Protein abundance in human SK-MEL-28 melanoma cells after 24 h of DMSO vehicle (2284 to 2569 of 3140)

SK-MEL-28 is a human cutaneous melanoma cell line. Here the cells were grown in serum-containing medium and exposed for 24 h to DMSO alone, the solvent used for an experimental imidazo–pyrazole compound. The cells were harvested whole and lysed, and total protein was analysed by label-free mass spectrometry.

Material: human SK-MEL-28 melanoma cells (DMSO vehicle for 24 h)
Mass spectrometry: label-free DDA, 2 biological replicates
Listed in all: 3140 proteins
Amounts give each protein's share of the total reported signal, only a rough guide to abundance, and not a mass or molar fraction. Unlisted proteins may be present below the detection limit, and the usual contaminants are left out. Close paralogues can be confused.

Phosphopantothenate--cysteine ligase (PPCS) [Q9HAB8]: 13 ppm; Golgi-specific brefeldin A-resistance guanine nucleotide exchange factor 1 (GBF1) [Q92538]: 13 ppm; Unconventional myosin-Ie (MYO1E) [Q12965]: 13 ppm; DNA-directed RNA polymerase II subunit RPB3 (POLR2C) [P19387]: 13 ppm; Golgi SNAP receptor complex member 2 (GOSR2) [O14653]: 13 ppm; Replication termination factor 2 (RTF2) [Q9BY42]: 13 ppm; Aldehyde dehydrogenase family 16 member A1 (ALDH16A1) [Q8IZ83]: 13 ppm; Coiled-coil domain-containing protein 12 (CCDC12) [Q8WUD4]: 13 ppm; Four and a half LIM domains protein 2 (FHL2) [Q14192]: 13 ppm; Uridine-cytidine kinase 2 (UCK2) [Q9BZX2]: 13 ppm; Transcription factor BTF3 homolog 4 (BTF3L4) [Q96K17]: 13 ppm; General transcription factor 3C polypeptide 1 (GTF3C1) [Q12789]: 13 ppm; SWI/SNF-related matrix-associated actin-dependent regulator of chromatin subfamily D member 2 (SMARCD2) [Q92925]: 13 ppm; Alpha-1,6-mannosylglycoprotein 6-beta-N-acetylglucosaminyltransferase A (MGAT5) [Q09328]: 13 ppm; Derlin-1 (DERL1) [Q9BUN8]: 13 ppm; Leukocyte elastase inhibitor (SERPINB1) [P30740]: 13 ppm.
Acetyl-CoA acetyltransferase, cytosolic (ACAT2) [Q9BWD1]: 13 ppm; UBX domain-containing protein 1 (UBXN1) [Q04323]: 12 ppm; Heme-binding protein 1 (HEBP1) [Q9NRV9]: 12 ppm; D-beta-hydroxybutyrate dehydrogenase, mitochondrial (BDH1) [Q02338]: 12 ppm; Sterol-4-alpha-carboxylate 3-dehydrogenase, decarboxylating (NSDHL) [Q15738]: 12 ppm; rRNA methyltransferase 3, mitochondrial (MRM3) [Q9HC36]: 12 ppm; ATP-dependent RNA helicase DDX50 (DDX50) [Q9BQ39]: 12 ppm; Golgi resident protein GCP60 (ACBD3) [Q9H3P7]: 12 ppm; 26S proteasome non-ATPase regulatory subunit 10 (PSMD10) [O75832]: 12 ppm; Twinfilin-2 (TWF2) [Q6IBS0]: 12 ppm; Eukaryotic translation initiation factor 5 (EIF5) [P55010]: 12 ppm; WD repeat and HMG-box DNA-binding protein 1 (WDHD1) [O75717]: 12 ppm; Small ribosomal subunit protein mS35 (MRPS35) [P82673]: 12 ppm; Mitochondrial tRNA-specific 2-thiouridylase 1 (TRMU) [O75648]: 12 ppm; Dolichyl-phosphate beta-glucosyltransferase (ALG5) [Q9Y673]: 12 ppm; Double-strand-break repair protein rad21 homolog (RAD21) [O60216]: 12 ppm.
Rho-associated protein kinase 2 (ROCK2) [O75116]: 12 ppm; Core-binding factor subunit beta (CBFB) [Q13951]: 12 ppm; Protein CutA (CUTA) [O60888]: 12 ppm; Protein kish-A (TMEM167A) [Q8TBQ9]: 12 ppm; Protein PRRC2C (PRRC2C) [Q9Y520]: 12 ppm; Tetratricopeptide repeat protein 4 (TTC4) [O95801]: 12 ppm; Survival of motor neuron-related-splicing factor 30 (SMNDC1) [O75940]: 12 ppm; Probable U3 small nucleolar RNA-associated protein 11 (UTP11) [Q9Y3A2]: 12 ppm; Condensin complex subunit 2 (NCAPH) [Q15003]: 12 ppm; RNA-binding protein 12B (RBM12B) [Q8IXT5]: 12 ppm; Lysophospholipase-like protein 1 (LYPLAL1) [Q5VWZ2]: 12 ppm; Metastasis-associated protein MTA3 (MTA3) [Q9BTC8]: 12 ppm; Putative heat shock protein HSP 90-beta 4 (HSP90AB4P) [Q58FF6]: 12 ppm; Exostosin-2 (EXT2) [Q93063]: 12 ppm; Beta-1,4-galactosyltransferase 1 (B4GALT1) [P15291]: 12 ppm; Fibronectin type III domain-containing protein 3B (FNDC3B) [Q53EP0]: 12 ppm.
Small ribosomal subunit protein mS26 (MRPS26) [Q9BYN8]: 12 ppm; Sentrin-specific protease 3 (SENP3) [Q9H4L4]: 12 ppm; Delta-1-pyrroline-5-carboxylate dehydrogenase, mitochondrial (ALDH4A1) [P30038]: 12 ppm; Mannose-1-phosphate guanylyltransferase regulatory subunit alpha (GMPPA) [Q96IJ6]: 12 ppm; Ubiquitin-like-conjugating enzyme ATG3 (ATG3) [Q9NT62]: 12 ppm; Transmembrane protein 126A (TMEM126A) [Q9H061]: 12 ppm; Melanoregulin (MREG) [Q8N565]: 12 ppm; Prolyl 4-hydroxylase subunit alpha-2 (P4HA2) [O15460]: 12 ppm; FAS-associated factor 1 (FAF1) [Q9UNN5]: 12 ppm; Dipeptidyl peptidase 3 (DPP3) [Q9NY33]: 12 ppm; Signal transducer and activator of transcription 6 (STAT6) [P42226]: 12 ppm; RNA helicase aquarius (AQR) [O60306]: 12 ppm; Renin receptor (ATP6AP2) [O75787]: 12 ppm; Galactosylgalactosylxylosylprotein 3-beta-glucuronosyltransferase 3 (B3GAT3) [O94766]: 12 ppm; Mitochondrial import receptor subunit TOM34 (TOMM34) [Q15785]: 12 ppm; C-Jun-amino-terminal kinase-interacting protein 4 (SPAG9) [O60271]: 11 ppm.
Protein cholesin (CHLSN) [Q9BRJ6]: 11 ppm; Nitric oxide synthase-interacting protein (NOSIP) [Q9Y314]: 11 ppm; NEDD8-activating enzyme E1 regulatory subunit (NAE1) [Q13564]: 11 ppm; CD276 antigen (CD276) [Q5ZPR3]: 11 ppm; Probable glutathione peroxidase 8 (GPX8) [Q8TED1]: 11 ppm; Protein DDI1 homolog 2 (DDI2) [Q5TDH0]: 11 ppm; Serine/threonine-protein phosphatase 6 regulatory subunit 3 (PPP6R3) [Q5H9R7]: 11 ppm; Ribonuclease P protein subunit p30 (RPP30) [P78346]: 11 ppm; D-2-hydroxyglutarate dehydrogenase, mitochondrial (D2HGDH) [Q8N465]: 11 ppm; YLP motif-containing protein 1 (YLPM1) [P49750]: 11 ppm; Ceramide transfer protein (CERT1) [Q9Y5P4]: 11 ppm; Biliverdin reductase A (BLVRA) [P53004]: 11 ppm; Proteasome assembly chaperone 2 (PSMG2) [Q969U7]: 11 ppm; Heat shock 70 kDa protein 13 (HSPA13) [P48723]: 11 ppm; THO complex subunit 2 (THOC2) [Q8NI27]: 11 ppm; Transcriptional repressor p66-beta (GATAD2B) [Q8WXI9]: 11 ppm.
RNA binding protein fox-1 homolog 2 (RBFOX2) [O43251]: 11 ppm; tRNA (uracil-5-)-methyltransferase homolog A (TRMT2A) [Q8IZ69]: 11 ppm; Pre-mRNA-splicing regulator WTAP (WTAP) [Q15007]: 11 ppm; Cytochrome c oxidase assembly factor 7 (COA7) [Q96BR5]: 11 ppm; Pre-mRNA-splicing factor SPF27 (BCAS2) [O75934]: 11 ppm; GRIP and coiled-coil domain-containing protein 2 (GCC2) [Q8IWJ2]: 11 ppm; Cell division cycle protein 16 homolog (CDC16) [Q13042]: 11 ppm; Mitochondrial mRNA pseudouridine synthase RPUSD3 (RPUSD3) [Q6P087]: 11 ppm; Spermine synthase (SMS) [P52788]: 11 ppm; Glycerol kinase (GK) [P32189]: 11 ppm; MICOS complex subunit MIC25 (CHCHD6) [Q9BRQ6]: 11 ppm; Phosphatidylinositol-binding clathrin assembly protein (PICALM) [Q13492]: 11 ppm; Phosphatidate cytidylyltransferase 2 (CDS2) [O95674]: 11 ppm; Protein kinase C delta type (PRKCD) [Q05655]: 11 ppm; Synaptobrevin homolog YKT6 (YKT6) [O15498]: 11 ppm; Glucose-6-phosphate exchanger SLC37A2 (SLC37A2) [Q8TED4]: 11 ppm.
Cyclin-T1 (CCNT1) [O60563]: 11 ppm; ATP synthase mitochondrial F1 complex assembly factor 1 (ATPAF1) [Q5TC12]: 11 ppm; Integrin beta-5 (ITGB5) [P18084]: 11 ppm; Large ribosomal subunit protein mL55 (MRPL55) [Q7Z7F7]: 11 ppm; Active regulator of SIRT1 (RPS19BP1) [Q86WX3]: 11 ppm; Glucoside xylosyltransferase 1 (GXYLT1) [Q4G148]: 11 ppm; Pre-B-cell leukemia transcription factor-interacting protein 1 (PBXIP1) [Q96AQ6]: 11 ppm; Histidine--tRNA ligase, mitochondrial (HARS2) [P49590]: 11 ppm; V-type proton ATPase subunit d 2 (ATP6V0D2) [Q8N8Y2]: 11 ppm; Dynactin subunit 3 (DCTN3) [O75935]: 11 ppm; Melanoma antigen preferentially expressed in tumors (PRAME) [P78395]: 11 ppm; Acyl-coenzyme A thioesterase THEM4 (THEM4) [Q5T1C6]: 11 ppm; Ribosomal RNA-processing protein 7 homolog A (RRP7A) [Q9Y3A4]: 11 ppm; Acetyl-coenzyme A transporter 1 (SLC33A1) [O00400]: 11 ppm; ATP-dependent DNA/RNA helicase DHX36 (DHX36) [Q9H2U1]: 11 ppm; Phosducin-like protein 3 (PDCL3) [Q9H2J4]: 11 ppm.
Kanadaptin (SLC4A1AP) [Q9BWU0]: 11 ppm; Protein arginine methyltransferase NDUFAF7, mitochondrial (NDUFAF7) [Q7L592]: 10 ppm; Flotillin-1 (FLOT1) [O75955]: 10 ppm; Negative elongation factor B (NELFB) [Q8WX92]: 10 ppm; Heat shock protein beta-8 (HSPB8) [Q9UJY1]: 10 ppm; Ubiquitin-like protein NEDD8 (NEDD8) [Q15843]: 10 ppm; Thymosin beta-10 (TMSB10) [P63313]: 10 ppm; Y-box-binding protein 3 (YBX3) [P16989]: 10 ppm; Lysosomal dipeptide transporter MFSD1 (MFSD1) [Q9H3U5]: 10 ppm; Cyclic AMP-responsive element-binding protein 1 (CREB1) [P16220]: 10 ppm; Armadillo repeat-containing X-linked protein 3 (ARMCX3) [Q9UH62]: 10 ppm; Nuclear transport factor 2 (NUTF2) [P61970]: 10 ppm; E3 ubiquitin-protein ligase RNF114 (RNF114) [Q9Y508]: 10 ppm; Cell cycle control protein 50A (TMEM30A) [Q9NV96]: 10 ppm; CLIP-associating protein 1 (CLASP1) [Q7Z460]: 10 ppm; Golgin subfamily A member 2 (GOLGA2) [Q08379]: 10 ppm.
2-hydroxyacyl-CoA lyase 1 (HACL1) [Q9UJ83]: 10 ppm; Solute carrier family 23 member 2 (SLC23A2) [Q9UGH3]: 10 ppm; AH receptor-interacting protein (AIP) [O00170]: 10 ppm; Nuclear inhibitor of protein phosphatase 1 (PPP1R8) [Q12972]: 10 ppm; Forkhead box protein K1 (FOXK1) [P85037]: 10 ppm; Small ribosomal subunit protein uS14m (MRPS14) [O60783]: 10 ppm; Vacuolar protein sorting-associated protein VTA1 homolog (VTA1) [Q9NP79]: 10 ppm; Importin subunit alpha-7 (KPNA6) [O60684]: 10 ppm; Striatin (STRN) [O43815]: 9.9 ppm; Endoplasmic reticulum lectin 1 (ERLEC1) [Q96DZ1]: 9.9 ppm; Activity-dependent neuroprotector homeobox protein (ADNP) [Q9H2P0]: 9.9 ppm; Cofilin-2 (CFL2) [Q9Y281]: 9.9 ppm; CAP-Gly domain-containing linker protein 1 (CLIP1) [P30622]: 9.8 ppm; ER membrane protein complex subunit 4 (EMC4) [Q5J8M3]: 9.8 ppm; BolA-like protein 3 (BOLA3) [Q53S33]: 9.8 ppm; Ubiquitin-conjugating enzyme E2 T (UBE2T) [Q9NPD8]: 9.8 ppm.
Xaa-Pro aminopeptidase 1 (XPNPEP1) [Q9NQW7]: 9.7 ppm; Crooked neck-like protein 1 (CRNKL1) [Q9BZJ0]: 9.7 ppm; Serine hydroxymethyltransferase, cytosolic (SHMT1) [P34896]: 9.7 ppm; ATP-binding cassette sub-family F member 3 (ABCF3) [Q9NUQ8]: 9.7 ppm; Protein O-glucosyltransferase 1 (POGLUT1) [Q8NBL1]: 9.7 ppm; Ferritin heavy chain (FTH1) [P02794]: 9.6 ppm; Ubiquitin carboxyl-terminal hydrolase 10 (USP10) [Q14694]: 9.6 ppm; UV excision repair protein RAD23 homolog A (RAD23A) [P54725]: 9.6 ppm; Protein mono-ADP-ribosyltransferase PARP9 (PARP9) [Q8IXQ6]: 9.6 ppm; NADH-ubiquinone oxidoreductase chain 1 (MT-ND1) [P03886]: 9.6 ppm; Ras-related protein Rab-11A (RAB11A) [P62491]: 9.6 ppm; Protein-L-histidine N-pros-methyltransferase (METTL9) [Q9H1A3]: 9.6 ppm; NADH dehydrogenase [ubiquinone] 1 beta subcomplex subunit 3 (NDUFB3) [O43676]: 9.6 ppm; Polycomb protein SUZ12 (SUZ12) [Q15022]: 9.6 ppm; Beta-enolase (ENO3) [P13929]: 9.5 ppm; Peroxisomal biogenesis factor 3 (PEX3) [P56589]: 9.5 ppm.
Prenylated Rab acceptor protein 1 (RABAC1) [Q9UI14]: 9.5 ppm; Presenilin-associated rhomboid-like protein, mitochondrial (PARL) [Q9H300]: 9.5 ppm; Cytochrome b-c1 complex subunit 6, mitochondrial (UQCRH) [P07919]: 9.5 ppm; Protein PBDC1 (PBDC1) [Q9BVG4]: 9.4 ppm; U6 snRNA-associated Sm-like protein LSm5 (LSM5) [Q9Y4Y9]: 9.4 ppm; Phosphopentomutase (PGM2) [Q96G03]: 9.4 ppm; Protein disulfide isomerase CRELD2 (CRELD2) [Q6UXH1]: 9.4 ppm; Type 2 phosphatidylinositol 4,5-bisphosphate 4-phosphatase (PIP4P2) [Q8N4L2]: 9.3 ppm; Lysosomal-associated transmembrane protein 4A (LAPTM4A) [Q15012]: 9.3 ppm; Carbohydrate sulfotransferase 11 (CHST11) [Q9NPF2]: 9.3 ppm; Gamma-glutamylcyclotransferase (GGCT) [O75223]: 9.3 ppm; Asparagine synthetase [glutamine-hydrolyzing] (ASNS) [P08243]: 9.3 ppm; Cysteine-rich PDZ-binding protein (CRIPT) [Q9P021]: 9.3 ppm; Importin subunit alpha-4 (KPNA3) [O00505]: 9.2 ppm; Ribonuclease P protein subunit p38 (RPP38) [P78345]: 9.2 ppm; Serine/threonine-protein phosphatase 4 regulatory subunit 2 (PPP4R2) [Q9NY27]: 9.2 ppm.
Secretory carrier-associated membrane protein 1 (SCAMP1) [O15126]: 9.2 ppm; Vesicle transport protein USE1 (USE1) [Q9NZ43]: 9.2 ppm; Peroxisomal 2,4-dienoyl-CoA reductase [(3E)-enoyl-CoA-producing] (DECR2) [Q9NUI1]: 9.2 ppm; 26S proteasome non-ATPase regulatory subunit 9 (PSMD9) [O00233]: 9.2 ppm; Epidermal growth factor receptor substrate 15-like 1 (EPS15L1) [Q9UBC2]: 9.1 ppm; Ras-related protein Rab-6B (RAB6B) [Q9NRW1]: 9.1 ppm; Transmembrane protein 192 (TMEM192) [Q8IY95]: 9.1 ppm; Mitochondrial ribosome and complex I assembly factor AltMIEF1 (MIEF1) [L0R8F8]: 9 ppm; Neural cell adhesion molecule L1 (L1CAM) [P32004]: 9 ppm; 1,4-alpha-glucan-branching enzyme (GBE1) [Q04446]: 9 ppm; Lysosomal acid lipase/cholesteryl ester hydrolase (LIPA) [P38571]: 9 ppm; Nuclear autoantigen Sp-100 (SP100) [P23497]: 9 ppm; ADP-ribose pyrophosphatase, mitochondrial (NUDT9) [Q9BW91]: 9 ppm; Dual specificity protein phosphatase 3 (DUSP3) [P51452]: 9 ppm; Telomere-associated protein RIF1 (RIF1) [Q5UIP0]: 9 ppm; ADP-ribosylation factor 6 (ARF6) [P62330]: 9 ppm.
Adapter SH3BGRL (SH3BGRL) [O75368]: 9 ppm; Ras-related protein Rab-5A (RAB5A) [P20339]: 9 ppm; Adhesion G protein-coupled receptor E5 (ADGRE5) [P48960]: 8.9 ppm; High affinity cationic amino acid transporter 1 (SLC7A1) [P30825]: 8.9 ppm; Lipoamide acyltransferase component of branched-chain alpha-keto acid dehydrogenase complex, mitochondrial (DBT) [P11182]: 8.9 ppm; Bifunctional polynucleotide phosphatase/kinase (PNKP) [Q96T60]: 8.9 ppm; CD2-associated protein (CD2AP) [Q9Y5K6]: 8.9 ppm; Ribonuclease P protein subunit p20 (POP7) [O75817]: 8.9 ppm; Vacuolar protein sorting-associated protein 16 homolog (VPS16) [Q9H269]: 8.9 ppm; Cyclin-dependent kinase inhibitor 2A (CDKN2A) [P42771]: 8.8 ppm; [Pyruvate dehydrogenase [acetyl-transferring]]-phosphatase 1, mitochondrial (PDP1) [Q9P0J1]: 8.8 ppm; Targeting protein for Xklp2 (TPX2) [Q9ULW0]: 8.8 ppm; Omega-amidase NIT2 (NIT2) [Q9NQR4]: 8.8 ppm; Cathepsin K (CTSK) [P43235]: 8.8 ppm; Melanoma-derived growth regulatory protein (MIA) [Q16674]: 8.8 ppm; General transcription factor IIH subunit 3 (GTF2H3) [Q13889]: 8.8 ppm.
EGF domain-specific O-linked N-acetylglucosamine transferase (EOGT) [Q5NDL2]: 8.7 ppm; 5'-nucleotidase domain-containing protein 1 (NT5DC1) [Q5TFE4]: 8.7 ppm; NBAS subunit of NRZ tethering complex (NBAS) [A2RRP1]: 8.7 ppm; Ubiquitin-like modifier-activating enzyme 5 (UBA5) [Q9GZZ9]: 8.7 ppm; Ubiquitin-fold modifier 1 (UFM1) [P61960]: 8.6 ppm; S-methyl-5'-thioadenosine phosphorylase (MTAP) [Q13126]: 8.6 ppm; Glycerol-3-phosphate acyltransferase 3 (GPAT3) [Q53EU6]: 8.6 ppm; Protein FRG1 (FRG1) [Q14331]: 8.6 ppm; Transmembrane protein 205 (TMEM205) [Q6UW68]: 8.6 ppm; Lysine-specific demethylase 3B (KDM3B) [Q7LBC6]: 8.5 ppm; Evolutionarily conserved signaling intermediate in Toll pathway, mitochondrial (ECSIT) [Q9BQ95]: 8.5 ppm; Protein sel-1 homolog 1 (SEL1L) [Q9UBV2]: 8.5 ppm; SWI/SNF complex subunit SMARCC1 (SMARCC1) [Q92922]: 8.5 ppm; Serine/threonine-protein phosphatase 6 regulatory ankyrin repeat subunit B (ANKRD44) [Q8N8A2]: 8.5 ppm; Ubiquitin-like protein 4A (UBL4A) [P11441]: 8.5 ppm; Signal peptidase complex catalytic subunit SEC11C (SEC11C) [Q9BY50]: 8.5 ppm.
Ras-related GTP-binding protein A (RRAGA) [Q7L523]: 8.4 ppm; ADP-ribosylation factor 5 (ARF5) [P84085]: 8.4 ppm; Protein phosphatase methylesterase 1 (PPME1) [Q9Y570]: 8.4 ppm; Cleavage and polyadenylation specificity factor subunit 2 (CPSF2) [Q9P2I0]: 8.4 ppm; Mannosyl-oligosaccharide 1,2-alpha-mannosidase IB (MAN1A2) [O60476]: 8.3 ppm; 3-mercaptopyruvate sulfurtransferase (MPST) [P25325]: 8.3 ppm; Acireductone dioxygenase (ADI1) [Q9BV57]: 8.3 ppm; Zinc finger protein ubi-d4 (DPF2) [Q92785]: 8.3 ppm; Methyl-CpG-binding domain protein 2 (MBD2) [Q9UBB5]: 8.3 ppm; Metastasis-associated protein MTA1 (MTA1) [Q13330]: 8.3 ppm; Kinesin-like protein KIF2A (KIF2A) [O00139]: 8.3 ppm; Drebrin (DBN1) [Q16643]: 8.2 ppm; Interferon-stimulated gene 20 kDa protein (ISG20) [Q96AZ6]: 8.2 ppm; ESF1 homolog (ESF1) [Q9H501]: 8.2 ppm; Ras-related protein Rap-1A (RAP1A) [P62834]: 8.2 ppm; Protein S100-A8 (S100A8) [P05109]: 8.1 ppm.
Ubiquitin-conjugating enzyme E2 J1 (UBE2J1) [Q9Y385]: 8.1 ppm; Ufm1-specific protease 2 (UFSP2) [Q9NUQ7]: 8.1 ppm; Nucleotide exchange factor SIL1 (SIL1) [Q9H173]: 8.1 ppm; RNA-binding motif, single-stranded-interacting protein 1 (RBMS1) [P29558]: 8.1 ppm; Synaptosomal-associated protein 29 (SNAP29) [O95721]: 8.1 ppm; RNA-binding protein 27 (RBM27) [Q9P2N5]: 8.1 ppm; Pericentriolar material 1 protein (PCM1) [Q15154]: 8 ppm; Large subunit GTPase 1 homolog (LSG1) [Q9H089]: 8 ppm; Epsilon-sarcoglycan (SGCE) [O43556]: 8 ppm; Amyloid-beta precursor protein (APP) [P05067]: 8 ppm; Adenylate kinase isoenzyme 1 (AK1) [P00568]: 8 ppm; PDZ and LIM domain protein 5 (PDLIM5) [Q96HC4]: 8 ppm; COP9 signalosome complex subunit 7b (COPS7B) [Q9H9Q2]: 8 ppm; Myelin proteolipid protein (PLP1) [P60201]: 7.9 ppm; Ribose-phosphate pyrophosphokinase 2 (PRPS2) [P11908]: 7.9 ppm; Acetyl-CoA carboxylase 1 (ACACA) [Q13085]: 7.9 ppm.
Dolichyl pyrophosphate Man9GlcNAc2 alpha-1,3-glucosyltransferase (ALG6) [Q9Y672]: 7.9 ppm; NADH-ubiquinone oxidoreductase chain 5 (MT-ND5) [P03915]: 7.8 ppm; DnaJ homolog subfamily B member 6 (DNAJB6) [O75190]: 7.8 ppm; Methyl-CpG-binding protein 2 (MECP2) [P51608]: 7.8 ppm; Lanosterol synthase (LSS) [P48449]: 7.8 ppm; Activator of basal transcription 1 (ABT1) [Q9ULW3]: 7.8 ppm; Nuclear pore complex protein Nup85 (NUP85) [Q9BW27]: 7.8 ppm; Protein phosphatase 1 regulatory subunit 7 (PPP1R7) [Q15435]: 7.8 ppm; Ubiquitin conjugation factor E4 B (UBE4B) [O95155]: 7.8 ppm; Peptidyl-prolyl cis-trans isomerase-like 3 (PPIL3) [Q9H2H8]: 7.7 ppm; Probable ATP-dependent RNA helicase DDX10 (DDX10) [Q13206]: 7.7 ppm; Protein MEMO1 (MEMO1) [Q9Y316]: 7.7 ppm; Chondroitin sulfate synthase 2 (CHPF) [Q8IZ52]: 7.7 ppm; Guanine nucleotide-binding protein subunit alpha-13 (GNA13) [Q14344]: 7.7 ppm; Protein transport protein Sec23A (SEC23A) [Q15436]: 7.7 ppm; ATP-dependent RNA helicase SUPV3L1, mitochondrial (SUPV3L1) [Q8IYB8]: 7.7 ppm.
Pre-mRNA-splicing factor RBM22 (RBM22) [Q9NW64]: 7.7 ppm; Haloacid dehalogenase-like hydrolase domain-containing protein 3 (HDHD3) [Q9BSH5]: 7.6 ppm; Laminin subunit gamma-1 (LAMC1) [P11047]: 7.6 ppm; Mitochondrial Rho GTPase 1 (RHOT1) [Q8IXI2]: 7.6 ppm; Ganglioside-induced differentiation-associated protein 2 (GDAP2) [Q9NXN4]: 7.6 ppm; Small ribosomal subunit protein mS37 (CHCHD1) [Q96BP2]: 7.6 ppm; Proteasome assembly chaperone 3 (PSMG3) [Q9BT73]: 7.6 ppm; DNA dC->dU-editing enzyme APOBEC-3B (APOBEC3B) [Q9UH17]: 7.6 ppm; Phosphatidylserine lipase ABHD16A (ABHD16A) [O95870]: 7.5 ppm; Methylmalonyl-CoA epimerase, mitochondrial (MCEE) [Q96PE7]: 7.5 ppm; Sphingosine-1-phosphate lyase 1 (SGPL1) [O95470]: 7.5 ppm; Glutaredoxin-2, mitochondrial (GLRX2) [Q9NS18]: 7.5 ppm; Mitochondrial pyruvate carrier 2 (MPC2) [O95563]: 7.5 ppm; Ribonucleases P/MRP protein subunit POP1 (POP1) [Q99575]: 7.5 ppm.